# Vitis vinifera VITISV_038357 – Glycine cleavage system H protein

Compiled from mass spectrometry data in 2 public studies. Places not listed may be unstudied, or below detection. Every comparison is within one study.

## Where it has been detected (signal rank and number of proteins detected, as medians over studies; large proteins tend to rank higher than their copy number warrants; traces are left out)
leaf [rank 36 of 2900 (1 study)]
leaf (Vitis vinifera with Grapevine red blotch virus) [rank 38 of 3000 (1 study)]
leaf petiole [rank 79 of 3900 (1 study)]
leaf petiole (Vitis vinifera with Grapevine red blotch virus) [rank 83 of 4000 (1 study)]
young leaf [rank 89 of 2400 (1 study)]
young leaf (Vitis vinifera with Grapevine red blotch virus) [rank 94 of 2400 (1 study)]
berry skin [rank 300 of 1000 (1 study)]
berry skin (Vitis vinifera with Vitis berlandieri with Vitis riparia) [rank 370 of 1000 (1 study)]